# Anionic phospholipids and sulfatides in cerebrum of female mice with adult-onset sulfatide deficiency

Cerebroside sulfotransferase (CST) makes sulfatide, a major myelin glycosphingolipid. Its floxed gene was deleted in adult oligodendrocytes with a tamoxifen-inducible Plp1-CreERT driver. Cerebrum from female Cre-positive mice was compared with Cre-negative controls. Negative ion mode detects sulfatides (listed as SHexCer) along with PS, PI, PA, PG and cardiolipin.

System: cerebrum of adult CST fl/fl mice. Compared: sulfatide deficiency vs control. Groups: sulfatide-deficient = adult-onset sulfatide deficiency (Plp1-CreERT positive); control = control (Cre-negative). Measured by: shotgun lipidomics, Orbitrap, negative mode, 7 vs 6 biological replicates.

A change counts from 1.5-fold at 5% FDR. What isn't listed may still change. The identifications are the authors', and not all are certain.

Of 89 compounds tested, none was higher and 25 lower in “sulfatide-deficient” than in “control”.

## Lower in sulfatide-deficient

| Metabolite | Fold change | Consistent replicates |
| --- | --- | --- |
| PA 18:0_20:2 | 2.9× | 7/7 |
| SHexCer 18:1;O2/22:1;O | 2.6× | 7/7 |
| SHexCer 18:1;O2/25:1;O | 2.5× | 7/7 |
| SHexCer 18:1;O2/24:2;O | 2.5× | 7/7 |
| SHexCer 18:1;O2/24:0;O | 2.4× | 7/7 |
| SHexCer 18:1;O2/25:0 or SHexCer 18:1;O2/24:1;O | 2.4× | 7/7 |
| SHexCer 18:1;O2/24:1 | 2.3× | 7/7 |
| SHexCer 18:1;O2/25:1 | 2.3× | 7/7 |
| SHexCer 18:1;O2/24:2 | 2.3× | 7/7 |
| PA 18:0_22:4 | 2.3× | 7/7 |
| SHexCer 18:1;O2/22:0;O | 2.2× | 7/7 |
| SHexCer 18:1;O2/24:0 | 2.2× | 7/7 |
| PA 18:0_20:1 | 2.1× | 7/7 |
| PA 18:0_18:2 or PA 18:1_18:1 | 2× | 7/7 |
| SHexCer 18:1;O2/23:0 | 1.9× | 7/7 |
| PA 18:0_18:1 | 1.9× | 7/7 |
| PA 16:0_18:1 | 1.8× | 7/7 |
| PA 18:0_20:4 | 1.8× | 7/7 |
| PS 18:0_20:2 | 1.7× | 7/7 |
| PA 16:0_18:2 | 1.7× | 7/7 |
| PA 16:0_16:1 | 1.7× | 7/7 |
| PS 18:0_20:1 | 1.6× | 7/7 |
| PS 20:0_22:4 | 1.5× | 7/7 |
| PS 18:0_18:1 | 1.5× | 7/7 |
| PA 16:0_16:0 | 1.5× | 7/7 |

Sulfatides across many chain lengths, both hydroxylated and non-hydroxylated, fall by roughly two- to three-fold, which is the direct consequence of losing CST. Several phosphatidic acid and phosphatidylserine species fall as well, including some with polyunsaturated chains. Because the deletion is induced in adulthood, some sulfatide made earlier remains.